THUMPD2 THUMP domain containing 2 in Sus scrofa

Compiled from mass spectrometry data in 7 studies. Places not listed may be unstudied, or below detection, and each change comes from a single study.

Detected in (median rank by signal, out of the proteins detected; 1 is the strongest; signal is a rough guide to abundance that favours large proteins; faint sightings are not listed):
  granulosa cells | no. 2100 of 4300 (1 study)
  endometrium | no. 2800 of 5100 (1 study)
  lung | no. 3400 of 6100 (1 study)
  longissimus dorsi muscle | no. 3200 of 5100 (1 study)
  pancreatic ductal organoids | no. 4300 of 8300 (1 study)
  pancreas | no. 4000 of 6900 (1 study)
  pituitary gland | no. 4400 of 6400 (1 study)

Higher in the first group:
  6 months vs 0 months old, small-body Lijiang pigs — longissimus dorsi muscle of small-body Lijiang pigs — 1.7x (n=3)